DJ-1/PfpI domain-containing protein (SAUSA300_1856) in Staphylococcus aureus [A0A0H2XHR8]

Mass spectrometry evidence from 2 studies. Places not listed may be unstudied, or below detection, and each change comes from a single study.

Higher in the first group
- 6 h vs 3 h of growth [cells of Staphylococcus aureus USA300 LAC grown in TSB]: 1.7-fold (n=4)
- 16 h vs 3 h of growth [cells of Staphylococcus aureus USA300 LAC grown in TSB]: 3.7-fold (n=4)
- 16 h vs 3 h of growth [secreted proteins from Staphylococcus aureus USA300 LAC cultures grown in TSB]: 6.7-fold (n=4)

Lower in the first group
- 6 µM L15 (5 h) vs DMSO [Staphylococcus aureus USA300 Lac (JE2) cells]: 5.3-fold (n=4)